LOC100787662 (Uncharacterized protein), Glycine max [I1KXQ3]

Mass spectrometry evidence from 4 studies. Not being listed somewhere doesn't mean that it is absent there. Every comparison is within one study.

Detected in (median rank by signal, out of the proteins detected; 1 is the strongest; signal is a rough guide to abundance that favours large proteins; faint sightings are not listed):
leaf; rank 710 of 7200 (1 study)
alternative protein food; rank 740 of 4300 (1 study)
radicle; rank 1400 of 3100 (1 study)
root; rank 2100 of 5500 (1 study)